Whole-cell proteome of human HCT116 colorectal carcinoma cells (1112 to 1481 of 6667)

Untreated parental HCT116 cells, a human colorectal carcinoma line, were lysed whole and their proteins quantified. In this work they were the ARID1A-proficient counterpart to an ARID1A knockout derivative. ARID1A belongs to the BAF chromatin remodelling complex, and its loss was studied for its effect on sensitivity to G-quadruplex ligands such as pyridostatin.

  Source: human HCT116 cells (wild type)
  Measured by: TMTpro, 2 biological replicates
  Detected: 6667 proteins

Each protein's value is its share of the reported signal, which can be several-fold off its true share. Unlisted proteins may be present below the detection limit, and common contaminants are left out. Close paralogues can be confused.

Gene	Accession	Name	Share (%)
ARHGEF2	Q92974	Rho guanine nucleotide exchange factor 2	0.023
CCDC124	Q96CT7	Coiled-coil domain-containing protein 124	0.023
UHRF1	Q96T88	E3 ubiquitin-protein ligase UHRF1	0.023
UQCRC1	P31930	Cytochrome b-c1 complex subunit 1, mitochondrial	0.023
CCDC86	Q9H6F5	Coiled-coil domain-containing protein 86	0.023
SEPTIN2	Q15019	Septin-2	0.023
POLE	Q07864	DNA polymerase epsilon catalytic subunit A	0.023
COPS5	Q92905	COP9 signalosome complex subunit 5	0.023
PCBP1	Q15365	Poly(rC)-binding protein 1	0.023
MED12	Q93074	Mediator of RNA polymerase II transcription subunit 12	0.023
PMM2	O15305	Phosphomannomutase 2	0.023
GTPBP10	A4D1E9	GTP-binding protein 10	0.023
EML2	O95834	Echinoderm microtubule-associated protein-like 2	0.023
ECHDC1	Q9NTX5	Ethylmalonyl-CoA decarboxylase	0.023
SWAP70	Q9UH65	Switch-associated protein 70	0.023
ECI2	O75521	Enoyl-CoA delta isomerase 2	0.023
HADHB	P55084	Trifunctional enzyme subunit beta, mitochondrial	0.023
PIK3C2A	O00443	Phosphatidylinositol 4-phosphate 3-kinase C2 domain-containing subunit alpha	0.023
HERC4	Q5GLZ8	Probable E3 ubiquitin-protein ligase HERC4	0.023
DYNC1LI2	O43237	Cytoplasmic dynein 1 light intermediate chain 2	0.023
NUP188	Q5SRE5	Nucleoporin NUP188	0.023
GAK	O14976	Cyclin-G-associated kinase	0.023
TBC1D15	Q8TC07	TBC1 domain family member 15	0.023
UMPS	P11172	Uridine 5'-monophosphate synthase	0.023
ZC3H15	Q8WU90	Zinc finger CCCH domain-containing protein 15	0.023
ATL3	Q6DD88	Atlastin-3	0.023
CFL2	Q9Y281	Cofilin-2	0.023
DIMT1	Q9UNQ2	Dimethyladenosine transferase	0.023
CLIP1	P30622	CAP-Gly domain-containing linker protein 1	0.023
ESYT2	A0FGR8	Extended synaptotagmin-2	0.023
RPL14	P50914	Large ribosomal subunit protein eL14	0.023
PIK3C3	Q8NEB9	Phosphatidylinositol 3-kinase catalytic subunit type 3	0.023
GRSF1	Q12849	G-rich sequence factor 1	0.023
MAT2B	Q9NZL9	Methionine adenosyltransferase 2 subunit beta	0.023
HIP1R	O75146	Huntingtin-interacting protein 1-related protein	0.023
LRRC40	Q9H9A6	Leucine-rich repeat-containing protein 40	0.023
DEK	P35659	Protein DEK	0.023
PSMA3	P25788	Proteasome subunit alpha type-3	0.023
RAB3GAP2	Q9H2M9	Rab3 GTPase-activating protein non-catalytic subunit	0.023
SACS	Q9NZJ4	Sacsin	0.023
AUH	Q13825	Methylglutaconyl-CoA hydratase, mitochondrial	0.023
CEP170	Q5SW79	Centrosomal protein of 170 kDa	0.023
GDA	Q9Y2T3	Guanine deaminase	0.023
HLTF	Q14527	Helicase-like transcription factor	0.023
NOP9	Q86U38	Nucleolar protein 9	0.023
INTS3	Q68E01	Integrator complex subunit 3	0.022
CPSF3	Q9UKF6	Cleavage and polyadenylation specificity factor subunit 3	0.022
ALDH1B1	P30837	Aldehyde dehydrogenase X, mitochondrial	0.022
COG4	Q9H9E3	Conserved oligomeric Golgi complex subunit 4	0.022
ITPA	Q9BY32	Inosine triphosphate pyrophosphatase	0.022
PMPCA	Q10713	Mitochondrial-processing peptidase subunit alpha	0.022
CYRIB	Q9NUQ9	CYFIP-related Rac1 interactor B	0.022
PLCG2	P16885	1-phosphatidylinositol 4,5-bisphosphate phosphodiesterase gamma-2	0.022
TRIP11	Q15643	Thyroid receptor-interacting protein 11	0.022
CDCP1	Q9H5V8	CUB domain-containing protein 1	0.022
LRRFIP1	Q32MZ4	Leucine-rich repeat flightless-interacting protein 1	0.022
SERPINB6	P35237	Serpin B6	0.022
PSMD14	O00487	26S proteasome non-ATPase regulatory subunit 14	0.022
SLC25A11	Q02978	Mitochondrial 2-oxoglutarate/malate carrier protein	0.022
PPP1R7	Q15435	Protein phosphatase 1 regulatory subunit 7	0.022
SPINT1	O43278	Kunitz-type protease inhibitor 1	0.022
ATP1B3	P54709	Sodium/potassium-transporting ATPase subunit beta-3	0.022
DHX16	O60231	Pre-mRNA-splicing factor ATP-dependent RNA helicase DHX16	0.022
MGME1	Q9BQP7	Mitochondrial genome maintenance exonuclease 1	0.022
NUP50	Q9UKX7	Nuclear pore complex protein Nup50	0.022
ABCF1	Q8NE71	ATP-binding cassette sub-family F member 1	0.022
TOR1AIP1	Q5JTV8	Torsin-1A-interacting protein 1	0.022
EXOC5	O00471	Exocyst complex component 5	0.022
NDUFS2	O75306	NADH dehydrogenase [ubiquinone] iron-sulfur protein 2, mitochondrial	0.022
DLST	P36957	Dihydrolipoyllysine-residue succinyltransferase component of 2-oxoglutarate dehydrogenase complex, mitochondrial	0.022
ESRP1	Q6NXG1	Epithelial splicing regulatory protein 1	0.022
CDC27	P30260	Cell division cycle protein 27 homolog	0.022
RFC1	P35251	Replication factor C subunit 1	0.022
SERPINB5	P36952	Serpin B5	0.022
SMU1	Q2TAY7	WD40 repeat-containing protein SMU1	0.022
IPO4	Q8TEX9	Importin-4	0.022
NDUFA4	O00483	Cytochrome c oxidase subunit NDUFA4	0.022
MORC3	Q14149	MORC family CW-type zinc finger protein 3	0.022
KLHDC4	Q8TBB5	Kelch domain-containing protein 4	0.022
MYO1D	O94832	Unconventional myosin-Id	0.022
GPHN	Q9NQX3	Gephyrin	0.022
FOXK1	P85037	Forkhead box protein K1	0.022
DNAJC9	Q8WXX5	DnaJ homolog subfamily C member 9	0.022
RABEP1	Q15276	Rab GTPase-binding effector protein 1	0.022
SARNP	P82979	SAP domain-containing ribonucleoprotein	0.022
RFC3	P40938	Replication factor C subunit 3	0.022
PRPF3	O43395	U4/U6 small nuclear ribonucleoprotein Prp3	0.022
PDCD5	O14737	Programmed cell death protein 5	0.022
PTPA	Q15257	Serine/threonine-protein phosphatase 2A activator	0.022
GET3	O43681	ATPase GET3	0.022
PUM1	Q14671	Pumilio homolog 1	0.022
ANP32A	P39687	Acidic leucine-rich nuclear phosphoprotein 32 family member A	0.022
HMGB3	O15347	High mobility group protein B3	0.022
CAB39	Q9Y376	Calcium-binding protein 39	0.022
UBE3A	Q05086	Ubiquitin-protein ligase E3A	0.022
NT5C	Q8TCD5	5'(3')-deoxyribonucleotidase, cytosolic type	0.022
PDHB	P11177	Pyruvate dehydrogenase E1 component subunit beta, mitochondrial	0.022
CYFIP1	Q7L576	Cytoplasmic FMR1-interacting protein 1	0.022
RFC2	P35250	Replication factor C subunit 2	0.022
CPOX	P36551	Oxygen-dependent coproporphyrinogen-III oxidase, mitochondrial	0.022
SLC25A24	Q6NUK1	Mitochondrial adenyl nucleotide antiporter SLC25A24	0.022
PNP	P00491	Purine nucleoside phosphorylase	0.022
TCF25	Q9BQ70	Ribosome quality control complex subunit TCF25	0.022
MRPL37	Q9BZE1	Large ribosomal subunit protein mL37	0.022
AQR	O60306	RNA helicase aquarius	0.022
CLPX	O76031	ATP-dependent clpX-like chaperone, mitochondrial	0.022
ANP32B	Q92688	Acidic leucine-rich nuclear phosphoprotein 32 family member B	0.021
GTF2E1	P29083	General transcription factor IIE subunit 1	0.021
ECHS1	P30084	Enoyl-CoA hydratase, mitochondrial	0.021
RRM2	P31350	Ribonucleoside-diphosphate reductase subunit M2	0.021
FDXR	P22570	NADPH:adrenodoxin oxidoreductase, mitochondrial	0.021
MAP2K1	Q02750	Dual specificity mitogen-activated protein kinase kinase 1	0.021
GFM1	Q96RP9	Elongation factor G, mitochondrial	0.021
BPHL	Q86WA6	Serine hydrolase BPHL	0.021
EARS2	Q5JPH6	Nondiscriminating glutamyl-tRNA synthetase EARS2, mitochondrial	0.021
NUDCD1	Q96RS6	NudC domain-containing protein 1	0.021
TNKS1BP1	Q9C0C2	182 kDa tankyrase-1-binding protein	0.021
ERP29	P30040	Endoplasmic reticulum resident protein 29	0.021
OAT	P04181	Ornithine aminotransferase, mitochondrial	0.021
RPRD1A	Q96P16	Regulation of nuclear pre-mRNA domain-containing protein 1A	0.021
NUP88	Q99567	Nuclear pore complex protein Nup88	0.021
NSUN5	Q96P11	28S rRNA (cytosine-C(5))-methyltransferase	0.021
DNAJC11	Q9NVH1	DnaJ homolog subfamily C member 11	0.021
CDK9	P50750	Cyclin-dependent kinase 9	0.021
MIPEP	Q99797	Mitochondrial intermediate peptidase	0.021
ARHGEF1	Q92888	Rho guanine nucleotide exchange factor 1	0.021
PPP6C	O00743	Serine/threonine-protein phosphatase 6 catalytic subunit	0.021
SLC1A5	Q15758	Neutral amino acid transporter B(0)	0.021
MRPL15	Q9P015	Large ribosomal subunit protein uL15m	0.021
RPL29	P47914	Large ribosomal subunit protein eL29	0.021
AFG2A	Q8NB90	ATPase family gene 2 protein homolog A	0.021
STAT3	P40763	Signal transducer and activator of transcription 3	0.021
NEMF	O60524	Ribosome quality control complex subunit NEMF	0.021
MPRIP	Q6WCQ1	Myosin phosphatase Rho-interacting protein	0.021
IDH3A	P50213	Isocitrate dehydrogenase [NAD] subunit alpha, mitochondrial	0.021
TPX2	Q9ULW0	Targeting protein for Xklp2	0.021
MANF	P55145	Mesencephalic astrocyte-derived neurotrophic factor	0.021
EIF3J	O75822	Eukaryotic translation initiation factor 3 subunit J	0.021
CACYBP	Q9HB71	Calcyclin-binding protein	0.021
HK2	P52789	Hexokinase-2	0.021
DCTN2	Q13561	Dynactin subunit 2	0.021
MYL6	P60660	Myosin light polypeptide 6	0.021
TOMM34	Q15785	Mitochondrial import receptor subunit TOM34	0.021
ATP13A1	Q9HD20	Endoplasmic reticulum transmembrane helix translocase	0.021
LARP4B	Q92615	La-related protein 4B	0.021
SART3	Q15020	Spliceosome associated factor 3, U4/U6 recycling protein	0.021
RGS10	O43665	Regulator of G-protein signaling 10	0.021
SGTA	O43765	Small glutamine-rich tetratricopeptide repeat-containing protein alpha	0.021
STT3B	Q8TCJ2	Dolichyl-diphosphooligosaccharide--protein glycosyltransferase subunit STT3B	0.021
HSD17B10	Q99714	3-hydroxyacyl-CoA dehydrogenase type-2	0.021
CRYZ	Q08257	Quinone oxidoreductase	0.021
SEC23A	Q15436	Protein transport protein Sec23A	0.021
DHX38	Q92620	Pre-mRNA-splicing factor ATP-dependent RNA helicase PRP16	0.021
PCK2	Q16822	Phosphoenolpyruvate carboxykinase [GTP], mitochondrial	0.021
CDK1	P06493	Cyclin-dependent kinase 1	0.021
CDK5RAP3	Q96JB5	CDK5 regulatory subunit-associated protein 3	0.021
COX4I1	P13073	Cytochrome c oxidase subunit 4 isoform 1, mitochondrial	0.021
POLD1	P28340	DNA polymerase delta catalytic subunit	0.021
HNRNPH3	P31942	Heterogeneous nuclear ribonucleoprotein H3	0.021
MRPL19	P49406	Large ribosomal subunit protein bL19m	0.021
CAMK2D	Q13557	Calcium/calmodulin-dependent protein kinase type II subunit delta	0.021
RPS15	P62841	Small ribosomal subunit protein uS19	0.021
LSG1	Q9H089	Large subunit GTPase 1 homolog	0.021
MMUT	P22033	Methylmalonyl-CoA mutase, mitochondrial	0.021
PPWD1	Q96BP3	Peptidylprolyl isomerase domain and WD repeat-containing protein 1	0.021
RPL13	P26373	Large ribosomal subunit protein eL13	0.021
WDR11	Q9BZH6	WD repeat-containing protein 11	0.02
H2AZ2	Q71UI9	Histone H2A.V	0.02
DDX54	Q8TDD1	ATP-dependent RNA helicase DDX54	0.02
PITRM1	Q5JRX3	Presequence protease, mitochondrial	0.02
EHD1	Q9H4M9	EH domain-containing protein 1	0.02
GTF2E2	P29084	Transcription initiation factor IIE subunit beta	0.02
HEATR3	Q7Z4Q2	HEAT repeat-containing protein 3	0.02
RCN2	Q14257	Reticulocalbin-2	0.02
ATAD2	Q6PL18	ATPase family AAA domain-containing protein 2	0.02
SLFN5	Q08AF3	Schlafen family member 5	0.02
CRABP2	P29373	Cellular retinoic acid-binding protein 2	0.02
PAF1	Q8N7H5	RNA polymerase II-associated factor 1 homolog	0.02
TBCE	Q15813	Tubulin-specific chaperone E	0.02
DDX51	Q8N8A6	ATP-dependent RNA helicase DDX51	0.02
NFKB2	Q00653	Nuclear factor NF-kappa-B p100 subunit	0.02
RAI14	Q9P0K7	Ankycorbin	0.02
BCAP31	P51572	B-cell receptor-associated protein 31	0.02
PSME2	Q9UL46	Proteasome activator complex subunit 2	0.02
NHERF1	O14745	Na(+)/H(+) exchange regulatory cofactor NHE-RF1	0.02
CTR9	Q6PD62	RNA polymerase-associated protein CTR9 homolog	0.02
FTO	Q9C0B1	Alpha-ketoglutarate-dependent dioxygenase FTO	0.02
PSMB5	P28074	Proteasome subunit beta type-5	0.02
SLK	Q9H2G2	STE20-like serine/threonine-protein kinase	0.02
INTS8	Q75QN2	Integrator complex subunit 8	0.02
EEF1E1	O43324	Eukaryotic translation elongation factor 1 epsilon-1	0.02
H1-10	Q92522	Histone H1.10	0.02
COIL	P38432	Coilin	0.02
METTL3	Q86U44	N(6)-adenosine-methyltransferase catalytic subunit METTL3	0.02
SSBP1	Q04837	Single-stranded DNA-binding protein, mitochondrial	0.02
USP24	Q9UPU5	Ubiquitin carboxyl-terminal hydrolase 24	0.02
RPIA	P49247	Ribose-5-phosphate isomerase	0.02
DNAJB4	Q9UDY4	DnaJ homolog subfamily B member 4	0.02
CTSD	P07339	Cathepsin D	0.02
CAVIN1	Q6NZI2	Caveolae-associated protein 1	0.02
TXNDC12	O95881	Thioredoxin domain-containing protein 12	0.02
CAV1	Q03135	Caveolin-1	0.02
ME2	P23368	NAD-dependent malic enzyme, mitochondrial	0.02
PES1	O00541	Pescadillo homolog	0.02
ADSL	P30566	Adenylosuccinate lyase	0.02
NUP37	Q8NFH4	Nucleoporin Nup37	0.02
LASP1	Q14847	LIM and SH3 domain protein 1	0.02
HSDL2	Q6YN16	Hydroxysteroid dehydrogenase-like protein 2	0.02
PHLDB1	Q86UU1	Pleckstrin homology-like domain family B member 1	0.02
NAPRT	Q6XQN6	Nicotinate phosphoribosyltransferase	0.02
ERCC6L	Q2NKX8	DNA excision repair protein ERCC-6-like	0.02
DGLUCY	Q7Z3D6	D-glutamate cyclase, mitochondrial	0.02
PDPR	Q8NCN5	Pyruvate dehydrogenase phosphatase regulatory subunit, mitochondrial	0.02
DDX31	Q9H8H2	ATP-dependent DNA helicase DDX31	0.02
ERO1A	Q96HE7	ERO1-like protein alpha	0.02
EIF2AK4	Q9P2K8	eIF-2-alpha kinase GCN2	0.02
AK3	Q9UIJ7	GTP:AMP phosphotransferase AK3, mitochondrial	0.02
NUDT2	P50583	Bis(5'-nucleosyl)-tetraphosphatase [asymmetrical]	0.02
FARSA	Q9Y285	Phenylalanine--tRNA ligase alpha subunit	0.02
RBM26	Q5T8P6	RNA-binding protein 26	0.02
RBMX	P38159	RNA-binding motif protein, X chromosome	0.02
ELAVL1	Q15717	ELAV-like protein 1	0.02
PRMT3	O60678	Protein arginine N-methyltransferase 3	0.02
ARPC3	O15145	Actin-related protein 2/3 complex subunit 3	0.02
RAB18	Q9NP72	Ras-related protein Rab-18	0.02
GAA	P10253	Lysosomal alpha-glucosidase	0.02
PRPF38A	Q8NAV1	Pre-mRNA-splicing factor 38A	0.02
RPL36	Q9Y3U8	Large ribosomal subunit protein eL36	0.019
STAU1	O95793	Double-stranded RNA-binding protein Staufen homolog 1	0.019
ORC4	O43929	Origin recognition complex subunit 4	0.019
MMS19	Q96T76	MMS19 nucleotide excision repair protein homolog	0.019
NLE1	Q9NVX2	Notchless protein homolog 1	0.019
HM13	Q8TCT9	Signal peptide peptidase	0.019
HBS1L	Q9Y450	HBS1-like protein	0.019
HNRNPAB	Q99729	Heterogeneous nuclear ribonucleoprotein A/B	0.019
SPATS2L	Q9NUQ6	SPATS2-like protein	0.019
DCAF1	Q9Y4B6	DDB1- and CUL4-associated factor 1	0.019
PCNP	Q8WW12	PEST proteolytic signal-containing nuclear protein	0.019
XAB2	Q9HCS7	Pre-mRNA-splicing factor SYF1	0.019
DNAJB11	Q9UBS4	DnaJ homolog subfamily B member 11	0.019
SPR	P35270	Sepiapterin reductase	0.019
RPS6KA1	Q15418	Ribosomal protein S6 kinase alpha-1	0.019
RPS26	P62854	Small ribosomal subunit protein eS26	0.019
CPT1A	P50416	Carnitine O-palmitoyltransferase 1, liver isoform	0.019
DDX20	Q9UHI6	Probable ATP-dependent RNA helicase DDX20	0.019
HSPA14	Q0VDF9	Heat shock 70 kDa protein 14	0.019
NBAS	A2RRP1	NBAS subunit of NRZ tethering complex	0.019
RPL15	P61313	Large ribosomal subunit protein eL15	0.019
DBT	P11182	Lipoamide acyltransferase component of branched-chain alpha-keto acid dehydrogenase complex, mitochondrial	0.019
PLOD3	O60568	Multifunctional procollagen lysine hydroxylase and glycosyltransferase LH3	0.019
HNRNPA3	P51991	Heterogeneous nuclear ribonucleoprotein A3	0.019
OXCT1	P55809	Succinyl-CoA:3-ketoacid coenzyme A transferase 1, mitochondrial	0.019
GBE1	Q04446	1,4-alpha-glucan-branching enzyme	0.019
ORC2	Q13416	Origin recognition complex subunit 2	0.019
KIF11	P52732	Kinesin-like protein KIF11	0.019
LYN	P07948	Tyrosine-protein kinase Lyn	0.019
HIBCH	Q6NVY1	3-hydroxyisobutyryl-CoA hydrolase, mitochondrial	0.019
SEC24C	P53992	Protein transport protein Sec24C	0.019
SRP14	P37108	Signal recognition particle 14 kDa protein	0.019
STIM1	Q13586	Stromal interaction molecule 1	0.019
FLOT2	Q14254	Flotillin-2	0.019
POGZ	Q7Z3K3	Pogo transposable element with ZNF domain	0.019
RETSAT	Q6NUM9	All-trans-retinol 13,14-reductase	0.019
RSU1	Q15404	Ras suppressor protein 1	0.019
SLC25A5	P05141	ADP/ATP translocase 2	0.019
EXOC7	Q9UPT5	Exocyst complex component 7	0.019
RAB3GAP1	Q15042	Rab3 GTPase-activating protein catalytic subunit	0.019
EXOC8	Q8IYI6	Exocyst complex component 8	0.019
TXNDC17	Q9BRA2	Thioredoxin domain-containing protein 17	0.019
DDX41	Q9UJV9	Probable ATP-dependent RNA helicase DDX41	0.019
PPIF	P30405	Peptidyl-prolyl cis-trans isomerase F, mitochondrial	0.019
DDX39B	Q13838	Spliceosome RNA helicase DDX39B	0.019
NUP62	P37198	Nuclear pore glycoprotein p62	0.019
ARHGAP29	Q52LW3	Rho GTPase-activating protein 29	0.019
GTF2F1	P35269	General transcription factor IIF subunit 1	0.019
PLAA	Q9Y263	Phospholipase A-2-activating protein	0.019
ANKFY1	Q9P2R3	Rabankyrin-5	0.019
HAT1	O14929	Histone acetyltransferase type B catalytic subunit	0.019
PDXDC1	Q6P996	Pyridoxal-dependent decarboxylase domain-containing protein 1	0.019
VWA8	A3KMH1	von Willebrand factor A domain-containing protein 8	0.019
CTNNBL1	Q8WYA6	Beta-catenin-like protein 1	0.019
RPRD2	Q5VT52	Regulation of nuclear pre-mRNA domain-containing protein 2	0.019
TBK1	Q9UHD2	Serine/threonine-protein kinase TBK1	0.019
CLASP1	Q7Z460	CLIP-associating protein 1	0.019
GTF3C4	Q9UKN8	General transcription factor 3C polypeptide 4	0.019
PBRM1	Q86U86	Protein polybromo-1	0.019
ANLN	Q9NQW6	Anillin	0.019
S100A13	Q99584	Protein S100-A13	0.019
TCEA1	P23193	Transcription elongation factor A protein 1	0.019
PACSIN2	Q9UNF0	Protein kinase C and casein kinase substrate in neurons protein 2	0.019
TTC4	O95801	Tetratricopeptide repeat protein 4	0.019
EIF3K	Q9UBQ5	Eukaryotic translation initiation factor 3 subunit K	0.019
PAFAH1B2	P68402	Platelet-activating factor acetylhydrolase IB subunit alpha2	0.019
VPS26A	O75436	Vacuolar protein sorting-associated protein 26A	0.019
TBCA	O75347	Tubulin-specific chaperone A	0.019
OAS3	Q9Y6K5	2'-5'-oligoadenylate synthase 3	0.019
NSA2	O95478	Ribosome biogenesis protein NSA2 homolog	0.019
RPS6KA3	P51812	Ribosomal protein S6 kinase alpha-3	0.019
HMGB2	P26583	High mobility group protein B2	0.019
THOC3	Q96J01	THO complex subunit 3	0.019
SMARCAD1	Q9H4L7	SWI/SNF-related matrix-associated actin-dependent regulator of chromatin subfamily A containing DEAD/H box 1	0.019
TJP2	Q9UDY2	Tight junction protein 2	0.019
EPS15L1	Q9UBC2	Epidermal growth factor receptor substrate 15-like 1	0.019
CUL4A	Q13619	Cullin-4A	0.019
ATAD1	Q8NBU5	Outer mitochondrial transmembrane helix translocase	0.019
BPNT1	O95861	3'(2'),5'-bisphosphate nucleotidase 1	0.019
SRP9	P49458	Signal recognition particle 9 kDa protein	0.019
BAG6	P46379	Large proline-rich protein BAG6	0.018
TSG101	Q99816	Tumor susceptibility gene 101 protein	0.018
PDHA1	P08559	Pyruvate dehydrogenase E1 component subunit alpha, somatic form, mitochondrial	0.018
ROCK1	Q13464	Rho-associated protein kinase 1	0.018
ARID2	Q68CP9	AT-rich interactive domain-containing protein 2	0.018
WDR5	P61964	WD repeat-containing protein 5	0.018
HNRNPDL	O14979	Heterogeneous nuclear ribonucleoprotein D-like	0.018
DHX37	Q8IY37	Probable ATP-dependent RNA helicase DHX37	0.018
SBNO1	A3KN83	Protein strawberry notch homolog 1	0.018
NAA10	P41227	N-alpha-acetyltransferase 10	0.018
PRPF4	O43172	U4/U6 small nuclear ribonucleoprotein Prp4	0.018
DDT	P30046	D-dopachrome decarboxylase	0.018
SCRIB	Q14160	Protein scribble homolog	0.018
TBC1D4	O60343	TBC1 domain family member 4	0.018
ILKAP	Q9H0C8	Integrin-linked kinase-associated serine/threonine phosphatase 2C	0.018
CLMN	Q96JQ2	Calmin	0.018
PRPSAP1	Q14558	Phosphoribosyl pyrophosphate synthase-associated protein 1	0.018
HSPA12A	O43301	Heat shock 70 kDa protein 12A	0.018
LUC7L2	Q9Y383	Putative RNA-binding protein Luc7-like 2	0.018
S100A4	P26447	Protein S100-A4	0.018
S100A10	P60903	Protein S100-A10	0.018
NUP85	Q9BW27	Nuclear pore complex protein Nup85	0.018
NT5DC1	Q5TFE4	5'-nucleotidase domain-containing protein 1	0.018
SKIC3	Q6PGP7	Superkiller complex protein 3	0.018
H1-0	P07305	Histone H1.0	0.018
TK1	P04183	Thymidine kinase, cytosolic	0.018
RBM17	Q96I25	Splicing factor 45	0.018
IPO11	Q9UI26	Importin-11	0.018
NAE1	Q13564	NEDD8-activating enzyme E1 regulatory subunit	0.018
NANS	Q9NR45	N-acetylneuraminate-9-phosphate synthase	0.018
LLGL2	Q6P1M3	LLGL scribble cell polarity complex component 2	0.018
CPS1	P31327	Carbamoyl-phosphate synthase [ammonia], mitochondrial	0.018
SKIC8	Q9GZS3	Superkiller complex protein 8	0.018
CBX3	Q13185	Chromobox protein homolog 3	0.018
NELFCD	Q8IXH7	Negative elongation factor C/D	0.018
ELP3	Q9H9T3	Elongator complex protein 3	0.018
FIP1L1	Q6UN15	Pre-mRNA 3'-end-processing factor FIP1	0.018
KIF2C	Q99661	Kinesin-like protein KIF2C	0.018
ADNP	Q9H2P0	Activity-dependent neuroprotector homeobox protein	0.018
COG7	P83436	Conserved oligomeric Golgi complex subunit 7	0.018
DCP1A	Q9NPI6	mRNA-decapping enzyme 1A	0.018
POLDIP3	Q9BY77	Polymerase delta-interacting protein 3	0.018
TSN	Q15631	Translin	0.018
PRPS2	P11908	Ribose-phosphate pyrophosphokinase 2	0.018
RIOK3	O14730	Serine/threonine-protein kinase RIO3	0.018
CSNK1A1	P48729	Casein kinase I isoform alpha	0.018
NIPBL	Q6KC79	Nipped-B-like protein	0.018
RTCA	O00442	RNA 3'-terminal phosphate cyclase	0.018
DCK	P27707	Deoxycytidine kinase	0.018
ATP6V1B2	P21281	V-type proton ATPase subunit B, brain isoform	0.018
AP3M1	Q9Y2T2	AP-3 complex subunit mu-1	0.018
UGT8	Q16880	2-hydroxyacylsphingosine 1-beta-galactosyltransferase	0.018
PPP3CA	Q08209	Protein phosphatase 3 catalytic subunit alpha	0.018
CMBL	Q96DG6	Carboxymethylenebutenolidase homolog	0.018
SLC12A2	P55011	Solute carrier family 12 member 2	0.018
NXN	Q6DKJ4	Nucleoredoxin	0.018
NDUFV1	P49821	NADH dehydrogenase [ubiquinone] flavoprotein 1, mitochondrial	0.018
MTA2	O94776	Metastasis-associated protein MTA2	0.018
PPP2R5D	Q14738	Serine/threonine-protein phosphatase 2A 56 kDa regulatory subunit delta isoform	0.018
MTPAP	Q9NVV4	Poly(A) RNA polymerase, mitochondrial	0.018
SAMHD1	Q9Y3Z3	Deoxynucleoside triphosphate triphosphohydrolase SAMHD1	0.018
GLRX3	O76003	Glutaredoxin-3	0.018
ERI1	Q8IV48	3'-5' exoribonuclease 1	0.018